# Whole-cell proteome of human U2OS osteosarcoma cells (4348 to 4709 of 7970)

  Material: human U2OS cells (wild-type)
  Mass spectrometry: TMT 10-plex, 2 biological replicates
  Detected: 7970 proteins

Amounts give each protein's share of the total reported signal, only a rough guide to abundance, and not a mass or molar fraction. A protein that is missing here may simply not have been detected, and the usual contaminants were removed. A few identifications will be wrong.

  Mitogen-activated protein kinase kinase kinase 2 (MAP3K2): 35 ppm
  HAUS augmin-like complex subunit 3 (HAUS3): 35 ppm
  Syntaxin-6 (STX6): 35 ppm
  Acyl-CoA:lysophosphatidylglycerol acyltransferase 1 (LPGAT1): 35 ppm
  G patch domain-containing protein 11 (GPATCH11): 35 ppm
  Deoxyribonuclease-2-alpha (DNASE2): 35 ppm
  Mitotic-spindle organizing protein 2A (MZT2A/MZT2B): 35 ppm
  Microtubule-associated protein RP/EB family member 2 (MAPRE2): 35 ppm
  Scavenger receptor class B member 1 (SCARB1): 35 ppm
  Transcription factor ETV6 (ETV6): 35 ppm
  Glutamine amidotransferase-like class 1 domain-containing protein 1 (GATD1): 35 ppm
  Leucine-rich repeat-containing protein 1 (LRRC1): 35 ppm
  Probable ATP-dependent RNA helicase DDX52 (DDX52): 35 ppm
  Ubiquitin-conjugating enzyme E2 A (UBE2A): 35 ppm
  Transcription factor Jun (JUN): 35 ppm
  Homeobox protein TGIF2LX (TGIF2LX/TGIF2LY): 35 ppm
  Methyl-CpG-binding domain protein 1 (MBD1): 35 ppm
  Egl nine homolog 1 (EGLN1): 35 ppm
  Arginine/serine-rich coiled-coil protein 2 (RSRC2): 35 ppm
  Phosphatidylinositol-3,5-bisphosphate 3-phosphatase MTMR3 (MTMR3): 35 ppm
  Inactive tyrosine-protein kinase transmembrane receptor ROR1 (ROR1): 35 ppm
  Ubiquitin carboxyl-terminal hydrolase 22 (USP22): 35 ppm
  Myeloid leukemia factor 2 (MLF2): 35 ppm
  G antigen 2E (GAGE2E/GAGE12I/GAGE12G/…): 35 ppm
  Krev interaction trapped protein 1 (KRIT1): 35 ppm
  Deoxynucleotidyltransferase terminal-interacting protein 1 (DNTTIP1): 35 ppm
  Serine hydroxymethyltransferase, cytosolic (SHMT1): 35 ppm
  Heme A synthase COX15 (COX15): 35 ppm
  Mechanosensitive cation channel TMEM63B (TMEM63B): 35 ppm
  Zinc finger and BTB domain-containing protein 21 (ZBTB21): 35 ppm
  B-cell CLL/lymphoma 9-like protein (BCL9L): 35 ppm
  Lysine-specific demethylase 5A (KDM5A): 35 ppm
  E3 ubiquitin-protein ligase RNF126 (RNF126): 35 ppm
  TGF-beta-activated kinase 1 and MAP3K7-binding protein 2 (TAB2): 35 ppm
  Nuclear transcription factor Y subunit alpha (NFYA): 35 ppm
  Peroxisomal membrane protein 2 (PXMP2): 35 ppm
  Anthrax toxin receptor 1 (ANTXR1): 35 ppm
  E3 SUMO-protein ligase NSE2 (NSMCE2): 35 ppm
  MAP kinase-activated protein kinase 3 (MAPKAPK3): 35 ppm
  Unconventional myosin-Vb (MYO5B): 35 ppm
  E3 ubiquitin-protein ligase TRIM4 (TRIM4): 34 ppm
  Protein KTI12 homolog (KTI12): 34 ppm
  Secretory carrier-associated membrane protein 1 (SCAMP1): 34 ppm
  Ribosomal protein S6 kinase alpha-3 (RPS6KA3): 34 ppm
  Ferritin heavy chain (FTH1): 34 ppm
  T-cell immunomodulatory protein (ITFG1): 34 ppm
  Atypical kinase COQ8A, mitochondrial (COQ8A): 34 ppm
  Mitogen-activated protein kinase 3 (MAPK3): 34 ppm
  Nucleolar and spindle-associated protein 1 (NUSAP1): 34 ppm
  Nucleolus and neural progenitor protein (NEPRO): 34 ppm
  CXXC-type zinc finger protein 1 (CXXC1): 34 ppm
  ADP-ribosylation factor-like protein 6-interacting protein 4 (ARL6IP4): 34 ppm
  Enoyl-[acyl-carrier-protein] reductase, mitochondrial (MECR): 34 ppm
  Nuclear transcription factor Y subunit gamma (NFYC): 34 ppm
  Sarcoma antigen 1 (SAGE1): 34 ppm
  BRCA1-associated RING domain protein 1 (BARD1): 34 ppm
  Interleukin-6 receptor subunit beta (IL6ST): 34 ppm
  Syntaxin-3 (STX3): 34 ppm
  DNA repair endonuclease XPF (ERCC4): 34 ppm
  Chromobox protein homolog 2 (CBX2): 34 ppm
  CDK2-associated and cullin domain-containing protein 1 (CACUL1): 34 ppm
  Proteasome maturation protein (POMP): 34 ppm
  MHC class II regulatory factor RFX1 (RFX1): 34 ppm
  Non-structural maintenance of chromosomes element 1 homolog (NSMCE1): 34 ppm
  Protein MIS12 homolog (MIS12): 34 ppm
  Trans-3-hydroxy-L-proline dehydratase (L3HYPDH): 34 ppm
  Tetraspanin-14 (TSPAN14): 34 ppm
  Fibulin-1 (FBLN1): 34 ppm
  Zinc finger and BTB domain-containing protein 40 (ZBTB40): 34 ppm
  E3 ubiquitin-protein ligase TRIM21 (TRIM21): 34 ppm
  MARCKS-related protein (MARCKSL1): 34 ppm
  Dehydrodolichyl diphosphate synthase complex subunit DHDDS (DHDDS): 34 ppm
  Phospholipid-transporting ATPase IH (ATP11A): 34 ppm
  All trans-polyprenyl-diphosphate synthase PDSS1 (PDSS1): 34 ppm
  NAD-dependent protein deacylase sirtuin-6 (SIRT6): 34 ppm
  MICOS complex subunit MIC25 (CHCHD6): 34 ppm
  Adenylyltransferase and sulfurtransferase MOCS3 (MOCS3): 34 ppm
  Proteasome assembly chaperone 3 (PSMG3): 34 ppm
  Arginine-glutamic acid dipeptide repeats protein (RERE): 34 ppm
  Centrosome-associated protein 350 (CEP350): 34 ppm
  Rab5 GDP/GTP exchange factor (RABGEF1): 34 ppm
  BCAS3 microtubule associated cell migration factor (BCAS3): 34 ppm
  KH homology domain-containing protein 4 (KHDC4): 34 ppm
  Nucleolar protein 12 (NOL12): 34 ppm
  Squalene synthase (FDFT1): 34 ppm
  Sterile alpha motif domain-containing protein 9 (SAMD9): 34 ppm
  Nuclear factor of activated T-cells, cytoplasmic 1 (NFATC1): 33 ppm
  H(+)/Cl(-) exchange transporter 5 (CLCN5): 33 ppm
  Transmembrane and ubiquitin-like domain-containing protein 2 (TMUB2): 33 ppm
  Caspase activity and apoptosis inhibitor 1 (CAAP1): 33 ppm
  Deaminated glutathione amidase (NIT1): 33 ppm
  Charged multivesicular body protein 3 (CHMP3): 33 ppm
  Transcription initiation factor IIA subunit 1 (GTF2A1): 33 ppm
  Serine/threonine-protein phosphatase 6 regulatory ankyrin repeat subunit B (ANKRD44): 33 ppm
  Succinate dehydrogenase cytochrome b560 subunit, mitochondrial (SDHC): 33 ppm
  Large ribosomal subunit protein eL14 (RPL14): 33 ppm
  Collagen alpha-2(VI) chain (COL6A2): 33 ppm
  Neurofascin (NFASC): 33 ppm
  V-type proton ATPase subunit G 1 (ATP6V1G1): 33 ppm
  Nuclear factor of activated T-cells 5 (NFAT5): 33 ppm
  WD repeat domain phosphoinositide-interacting protein 2 (WIPI2): 33 ppm
  POU domain, class 2, transcription factor 1 (POU2F1/POU2F3): 33 ppm
  DnaJ homolog subfamily A member 4 (DNAJA4): 33 ppm
  Golgin subfamily A member 1 (GOLGA1): 33 ppm
  Histone-lysine N-methyltransferase 2D (KMT2D): 33 ppm
  Transmembrane protein 65 (TMEM65): 33 ppm
  Transforming acidic coiled-coil-containing protein 2 (TACC2): 33 ppm
  Deoxycytidylate deaminase (DCTD): 33 ppm
  Hsp90 co-chaperone Cdc37-like 1 (CDC37L1): 33 ppm
  Mitochondrial fission process protein 1 (MTFP1): 33 ppm
  Cytoplasmic dynein 2 heavy chain 1 (DYNC2H1): 33 ppm
  Bcl2-associated agonist of cell death (BAD): 33 ppm
  Volume-regulated anion channel subunit LRRC8C (LRRC8C): 33 ppm
  Pre-mRNA-processing factor 39 (PRPF39): 33 ppm
  Microtubule-associated protein RP/EB family member 3 (MAPRE3): 33 ppm
  Tetraspanin-6 (TSPAN6): 33 ppm
  NF-kappa-B inhibitor epsilon (NFKBIE): 33 ppm
  Ethanolamine-phosphate cytidylyltransferase (PCYT2): 33 ppm
  Breast cancer metastasis-suppressor 1 (BRMS1): 33 ppm
  Methyl-CpG-binding protein 2 (MECP2): 33 ppm
  Calsyntenin-1 (CLSTN1): 33 ppm
  ATP-dependent DNA helicase Q5 (RECQL5): 33 ppm
  S-phase kinase-associated protein 2 (SKP2): 33 ppm
  tRNA (cytidine(32)/guanosine(34)-2'-O)-methyltransferase (FTSJ1): 33 ppm
  StAR-related lipid transfer protein 13 (STARD13): 33 ppm
  COX assembly mitochondrial protein homolog (CMC1): 33 ppm
  Zinc finger CCCH-type antiviral protein 1-like (ZC3HAV1L): 33 ppm
  KAT8 regulatory NSL complex subunit 2 (KANSL2): 33 ppm
  Fragile X messenger ribonucleoprotein 1 (FMR1): 33 ppm
  YEATS domain-containing protein 2 (YEATS2): 33 ppm
  Arpin (ARPIN): 33 ppm
  Divergent protein kinase domain 2A (DIPK2A): 33 ppm
  Dynactin subunit 5 (DCTN5): 33 ppm
  Protein FAM210A (FAM210A): 33 ppm
  Max-binding protein MNT (MNT): 33 ppm
  Histone-lysine N-methyltransferase SETD7 (SETD7): 33 ppm
  GrpE protein homolog 2, mitochondrial (GRPEL2): 33 ppm
  DCN1-like protein 5 (DCUN1D5): 33 ppm
  Peflin (PEF1): 33 ppm
  Methylthioribulose-1-phosphate dehydratase (APIP): 33 ppm
  Zinc finger protein GLI2 (GLI2): 33 ppm
  BAG family molecular chaperone regulator 4 (BAG4): 33 ppm
  N-alpha-acetyltransferase 40 (NAA40): 33 ppm
  GON-4-like protein (GON4L): 33 ppm
  Protein TANC2 (TANC2): 33 ppm
  Coiled-coil and C2 domain-containing protein 1B (CC2D1B): 33 ppm
  Transmembrane protein 263 (TMEM263): 33 ppm
  Ankyrin repeat domain-containing protein 27 (ANKRD27): 32 ppm
  Ester hydrolase C11orf54 (C11orf54): 32 ppm
  Signal transducer and activator of transcription 5B (STAT5B): 32 ppm
  E3 SUMO-protein ligase PIAS1 (PIAS1): 32 ppm
  RAD51-associated protein 1 (RAD51AP1): 32 ppm
  Sideroflexin-4 (SFXN4): 32 ppm
  Ras-related protein Rab-2B (RAB2B): 32 ppm
  5'-deoxynucleotidase HDDC2 (HDDC2): 32 ppm
  Elongin-A (ELOA): 32 ppm
  Mediator of RNA polymerase II transcription subunit 10 (MED10): 32 ppm
  DNA-directed RNA polymerase III subunit RPC8 (POLR3H): 32 ppm
  Ribonuclease P protein subunit p29 (POP4): 32 ppm
  RNA-binding region-containing protein 3 (RNPC3): 32 ppm
  Evolutionarily conserved signaling intermediate in Toll pathway, mitochondrial (ECSIT): 32 ppm
  Vesicle transport through interaction with t-SNAREs homolog 1B (VTI1B): 32 ppm
  NADH dehydrogenase [ubiquinone] 1 alpha subcomplex assembly factor 3 (NDUFAF3): 32 ppm
  Polypeptide N-acetylgalactosaminyltransferase 1 (GALNT1): 32 ppm
  Electron transfer flavoprotein-ubiquinone oxidoreductase, mitochondrial (ETFDH): 32 ppm
  Macrophage-capping protein (CAPG): 32 ppm
  Ribosome biogenesis protein SLX9 homolog (SLX9): 32 ppm
  Protein-tyrosine sulfotransferase 2 (TPST2): 32 ppm
  Zinc finger MYM-type protein 1 (ZMYM1): 32 ppm
  Transcription factor JunD (JUND): 32 ppm
  2-iminobutanoate/2-iminopropanoate deaminase (RIDA): 32 ppm
  Cell cycle control protein 50A (TMEM30A): 32 ppm
  Sigma intracellular receptor 2 (TMEM97): 32 ppm
  Intraflagellar transport protein 122 homolog (IFT122): 32 ppm
  Dynein light chain Tctex-type 1 (DYNLT1): 32 ppm
  Terminal uridylyltransferase 7 (TUT7): 32 ppm
  Arf-GAP with coiled-coil, ANK repeat and PH domain-containing protein 2 (ACAP2): 32 ppm
  Glutathione S-transferase C-terminal domain-containing protein (GSTCD): 32 ppm
  Ras-related protein Rab-24 (RAB24): 32 ppm
  AN1-type zinc finger protein 3 (ZFAND3): 32 ppm
  Nuclear receptor coactivator 6 (NCOA6): 32 ppm
  AMSH-like protease (STAMBPL1): 32 ppm
  Tumor necrosis factor receptor superfamily member 10B (TNFRSF10B): 32 ppm
  F-actin-uncapping protein LRRC16A (CARMIL1): 32 ppm
  NEDD8 ultimate buster 1 (NUB1): 32 ppm
  WD repeat-containing protein 7 (WDR7): 32 ppm
  Menin (MEN1): 32 ppm
  Protein FAM32A (FAM32A): 32 ppm
  Constitutive coactivator of peroxisome proliferator-activated receptor gamma (FAM120B): 32 ppm
  cAMP-dependent protein kinase type II-beta regulatory subunit (PRKAR2B): 32 ppm
  WD repeat-containing protein 76 (WDR76): 32 ppm
  Chromatin accessibility complex protein 1 (CHRAC1): 32 ppm
  Iron-sulfur cluster co-chaperone protein HscB (HSCB): 32 ppm
  Integrin alpha-4 (ITGA4): 32 ppm
  Cullin-9 (CUL9): 32 ppm
  Four and a half LIM domains protein 3 (FHL3): 32 ppm
  5-taurinomethyluridine-[tRNA] synthase subunit MTO1, mitochondrial (MTO1): 32 ppm
  TNF receptor-associated factor 6 (TRAF6): 32 ppm
  Cilia- and flagella-associated protein 20 (CFAP20): 32 ppm
  LIM domain kinase 2 (LIMK2): 32 ppm
  Signal transducer and activator of transcription 6 (STAT6): 32 ppm
  Glucosamine-6-phosphate deaminase 1 (GNPDA1): 32 ppm
  Activator of basal transcription 1 (ABT1): 32 ppm
  Apoptosis-stimulating of p53 protein 2 (TP53BP2): 31 ppm
  Myocardin-related transcription factor A (MRTFA): 31 ppm
  Mitochondrial import receptor subunit TOM20 homolog (TOMM20): 31 ppm
  PHD finger protein 21A (PHF21A): 31 ppm
  Ataxin-3 (ATXN3): 31 ppm
  BRCA1-A complex subunit Abraxas 1 (ABRAXAS1): 31 ppm
  CCR4-NOT transcription complex subunit 4 (CNOT4): 31 ppm
  DNA methyltransferase 1-associated protein 1 (DMAP1): 31 ppm
  Isopentenyl-diphosphate Delta-isomerase 1 (IDI1): 31 ppm
  Unconventional myosin-Id (MYO1D): 31 ppm
  RNA-binding motif, single-stranded-interacting protein 2 (RBMS2): 31 ppm
  Armadillo-like helical domain-containing protein 3 (ARMH3): 31 ppm
  Transmembrane emp24 domain-containing protein 1 (TMED1): 31 ppm
  2-(3-amino-3-carboxypropyl)histidine synthase subunit 1 (DPH1): 31 ppm
  F-box/WD repeat-containing protein 11 (FBXW11): 31 ppm
  Divergent protein kinase domain 1A (DIPK1A): 31 ppm
  Sorting nexin-33 (SNX33): 31 ppm
  tRNA N(3)-cytidine methyltransferase METTL8, mitochondrial (METTL8): 31 ppm
  Probable E3 ubiquitin-protein ligase IRF2BPL (IRF2BPL): 31 ppm
  GDP-Man:Man(3)GlcNAc(2)-PP-Dol alpha-1,2-mannosyltransferase (ALG11): 31 ppm
  Obscurin-like protein 1 (OBSL1): 31 ppm
  Protein capicua homolog (CIC): 31 ppm
  2'-5'-oligoadenylate synthase 3 (OAS3): 31 ppm
  Phosphopantothenoylcysteine decarboxylase (PPCDC): 31 ppm
  Insulin receptor substrate 1 (IRS1): 31 ppm
  AP-4 complex subunit beta-1 (AP4B1): 31 ppm
  Polypyrimidine tract-binding protein 3 (PTBP3): 31 ppm
  N-acylneuraminate-9-phosphatase (NANP): 31 ppm
  Large ribosomal subunit protein mL62 (MRPL58): 31 ppm
  Selenide, water dikinase 2 (SEPHS2): 31 ppm
  EH domain-containing protein 3 (EHD3): 31 ppm
  General transcription factor 3C polypeptide 6 (GTF3C6): 31 ppm
  Transmembrane and coiled-coil domain-containing protein 3 (TMCO3): 31 ppm
  Oxysterol-binding protein-related protein 11 (OSBPL11): 31 ppm
  Zinc finger and BTB domain-containing protein 7A (ZBTB7A): 31 ppm
  NPC intracellular cholesterol transporter 1 (NPC1): 31 ppm
  Cytoplasmic protein NCK2 (NCK2): 31 ppm
  Autophagy protein 5 (ATG5): 31 ppm
  OTU domain-containing protein 7B (OTUD7B): 31 ppm
  Protein unc-13 homolog B (UNC13B): 31 ppm
  EPM2A-interacting protein 1 (EPM2AIP1): 31 ppm
  Ribosomal RNA processing protein 36 homolog (RRP36): 31 ppm
  Zinc transporter ZIP10 (SLC39A10): 31 ppm
  Gamma-tubulin complex component 4 (TUBGCP4): 31 ppm
  Arf-GAP with Rho-GAP domain, ANK repeat and PH domain-containing protein 3 (ARAP3): 31 ppm
  Distal membrane-arm assembly complex protein 2 (DMAC2): 31 ppm
  Protein CLEC16A (CLEC16A): 31 ppm
  Atlastin-1 (ATL1): 31 ppm
  NADH dehydrogenase [ubiquinone] 1 alpha subcomplex subunit 2 (NDUFA2): 31 ppm
  Mitogen-activated protein kinase kinase kinase kinase 3 (MAP4K3): 31 ppm
  ADP/ATP translocase 1 (SLC25A4): 31 ppm
  Nucleotidyltransferase MB21D2 (MB21D2): 31 ppm
  Zinc fingers and homeoboxes protein 1 (ZHX1): 31 ppm
  Large ribosomal subunit protein mL42 (MRPL42): 31 ppm
  RNA-binding protein 45 (RBM45): 31 ppm
  Mitochondrial ubiquitin ligase activator of NFKB 1 (MUL1): 31 ppm
  Rho guanine nucleotide exchange factor 40 (ARHGEF40): 31 ppm
  Actin-binding protein WASF1 (WASF1): 31 ppm
  RNA-binding protein 4 (RBM4): 31 ppm
  Lysocardiolipin acyltransferase 1 (LCLAT1): 31 ppm
  Centromere protein U (CENPU): 31 ppm
  Upstream stimulatory factor 2 (USF2): 31 ppm
  RNA-binding protein MEX3D (MEX3D): 31 ppm
  Cytochrome c oxidase assembly factor 4 homolog, mitochondrial (COA4): 31 ppm
  Receptor-type tyrosine-protein phosphatase kappa (PTPRK): 31 ppm
  Telomerase Cajal body protein 1 (WRAP53): 31 ppm
  Syntaxin-16 (STX16): 30 ppm
  Large ribosomal subunit protein uL14m (MRPL14): 30 ppm
  Centromere protein P (CENPP): 30 ppm
  Sideroflexin-5 (SFXN5): 30 ppm
  Glycerol kinase (GK/GK3): 30 ppm
  Adenylate cyclase type 7 (ADCY7): 30 ppm
  BAG family molecular chaperone regulator 5 (BAG5): 30 ppm
  Mitochondrial nucleoid-associated protein 1 (MTNAP1): 30 ppm
  Pecanex-like protein 3 (PCNX3): 30 ppm
  Zinc finger ZZ-type and EF-hand domain-containing protein 1 (ZZEF1): 30 ppm
  VIP36-like protein (LMAN2L): 30 ppm
  F-box only protein 30 (FBXO30): 30 ppm
  Very long chain fatty acid elongase 1 (ELOVL1): 30 ppm
  Acyl-CoA-binding domain-containing protein 5 (ACBD5): 30 ppm
  Tripartite motif-containing protein 3 (TRIM3): 30 ppm
  FAST kinase domain-containing protein 3, mitochondrial (FASTKD3): 30 ppm
  Vascular endothelial growth factor receptor 3 (FLT4): 30 ppm
  Myosin regulatory light polypeptide 9 (MYL9): 30 ppm
  RalA-binding protein 1 (RALBP1): 30 ppm
  Non-histone chromosomal protein HMG-14 (HMGN1): 30 ppm
  RNA ligase 1 (RLIG1): 30 ppm
  Transcription factor E2F6 (E2F6): 30 ppm
  Serine/threonine-protein phosphatase 2A 56 kDa regulatory subunit gamma isoform (PPP2R5C): 30 ppm
  Glycogen synthase kinase-3 alpha (GSK3A): 30 ppm
  E3 ubiquitin-protein ligase RNF31 (RNF31): 30 ppm
  Acyl-CoA-binding domain-containing protein 6 (ACBD6): 30 ppm
  Low-density lipoprotein receptor-related protein 6 (LRP6): 30 ppm
  Molybdenum cofactor biosynthesis protein 1 (MOCS1): 30 ppm
  Ataxin-1-like (ATXN1L): 30 ppm
  Major facilitator superfamily domain-containing protein 10 (MFSD10): 30 ppm
  Transient receptor potential cation channel subfamily M member 4 (TRPM4): 30 ppm
  Cytochrome c oxidase assembly protein COX20, mitochondrial (COX20): 30 ppm
  Putative hydrolase DDAH2 (DDAH2): 30 ppm
  Centromere protein X (CENPX): 30 ppm
  Leucine-rich repeat-containing protein 20 (LRRC20): 30 ppm
  Protein SCAI (SCAI): 30 ppm
  Centrosomal protein of 290 kDa (CEP290): 30 ppm
  Mitochondrial protein C2orf69 (C2orf69): 30 ppm
  Small ribosomal subunit protein mS33 (MRPS33): 30 ppm
  Charged multivesicular body protein 2a (CHMP2A): 30 ppm
  Geminin (GMNN): 30 ppm
  Ras-related protein Rab-22A (RAB22A): 30 ppm
  Mediator of RNA polymerase II transcription subunit 27 (MED27): 30 ppm
  Pseudouridylate synthase RPUSD4, mitochondrial (RPUSD4): 30 ppm
  Acidic fibroblast growth factor intracellular-binding protein (FIBP): 30 ppm
  Kynurenine/alpha-aminoadipate aminotransferase, mitochondrial (AADAT): 30 ppm
  Sorting nexin-27 (SNX27): 30 ppm
  Argininosuccinate synthase (ASS1): 30 ppm
  Bis(5'-adenosyl)-triphosphatase ENPP4 (ENPP4): 30 ppm
  Sodium/myo-inositol cotransporter (SLC5A3): 30 ppm
  Snurportin-1 (SNUPN): 30 ppm
  Caskin-2 (CASKIN2): 30 ppm
  Cytoplasmic tRNA 2-thiolation protein 2 (CTU2): 30 ppm
  H(+)/Cl(-) exchange transporter 3 (CLCN3): 30 ppm
  Chromatin target of PRMT1 protein (CHTOP): 30 ppm
  5'-nucleotidase domain-containing protein 3 (NT5DC3): 30 ppm
  Protein GPR108 (GPR108): 30 ppm
  Sterol regulatory element-binding protein cleavage-activating protein (SCAP): 30 ppm
  Ubiquitin carboxyl-terminal hydrolase 54 (USP54): 30 ppm
  Myotubularin-related protein 10 (MTMR10): 30 ppm
  BCL2/adenovirus E1B 19 kDa protein-interacting protein 2 (BNIP2): 30 ppm
  Endoplasmic reticulum-Golgi intermediate compartment protein 1 (ERGIC1): 30 ppm
  Ribosomal biogenesis factor (RBIS): 30 ppm
  ADP-ribosylation factor-related protein 1 (ARFRP1): 30 ppm
  Adenomatous polyposis coli protein (APC): 30 ppm
  Latent-transforming growth factor beta-binding protein 2 (LTBP2): 30 ppm
  Centrosomal protein of 128 kDa (CEP128): 30 ppm
  Serine/threonine-protein kinase MRCK beta (CDC42BPB): 30 ppm
  BMP-2-inducible protein kinase (BMP2K): 30 ppm
  BTB/POZ domain-containing protein KCTD12 (KCTD12): 30 ppm
  Myc proto-oncogene protein (MYC): 30 ppm
  Rab-like protein 2B (RABL2B/RABL2A): 30 ppm
  Spindlin interactor and repressor of chromatin-binding protein (SPINDOC): 30 ppm
  NADPH-dependent 3-demethoxyubiquinone 3-hydroxylase, mitochondrial (COQ7): 30 ppm
  TATA box-binding protein-associated factor RNA polymerase I subunit C (TAF1C): 30 ppm
  Ankyrin repeat domain-containing protein SOWAHC (SOWAHC): 29 ppm
  Transcription termination factor 4, mitochondrial (MTERF4): 29 ppm
  Peroxisomal bifunctional enzyme (EHHADH): 29 ppm
  Transcription factor E2F4 (E2F4): 29 ppm
  Ribosomal protein eL42-like (RPL36AL): 29 ppm
  Ran-binding protein 10 (RANBP10): 29 ppm
  Methionine synthase reductase (MTRR): 29 ppm
  B-cell CLL/lymphoma 7 protein family member B (BCL7B): 29 ppm
  Disks large-associated protein 4 (DLGAP4): 29 ppm
  Collagen alpha-1(IV) chain (COL4A1): 29 ppm
  Deubiquitinase MYSM1 (MYSM1): 29 ppm
  PRKR-interacting protein 1 (PRKRIP1): 29 ppm
  Exonuclease 3'-5' domain-containing protein 2 (EXD2): 29 ppm
  POZ-, AT hook-, and zinc finger-containing protein 1 (PATZ1): 29 ppm
  UPF0449 protein C19orf25 (C19orf25): 29 ppm
  2-aminoethanethiol dioxygenase (ADO): 29 ppm
  Protein Churchill (CHURC1): 29 ppm
  Uncharacterized protein FLJ45252 (Q6ZSR9): 29 ppm